**SCO5583 – Ammonium transporter, Streptomyces coelicolor**

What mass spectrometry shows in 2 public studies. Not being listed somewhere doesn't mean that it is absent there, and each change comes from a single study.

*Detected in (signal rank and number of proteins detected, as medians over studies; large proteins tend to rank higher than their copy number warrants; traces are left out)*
- cultured cells [rank 160 of 1900 (2 studies, 22 to 310)]

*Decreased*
- strain 2H1I vs wild type — Streptomyces coelicolor colonies grown on SFM agar — 40-fold (n=3)
- strain 8H1B vs wild type — Streptomyces coelicolor colonies grown on SFM agar — 2-fold (n=3)
- strain 9H1A vs wild type — Streptomyces coelicolor colonies grown on SFM agar — 77-fold (n=3)
- strain 9H1B vs wild type — Streptomyces coelicolor colonies grown on SFM agar — 2-fold (n=3)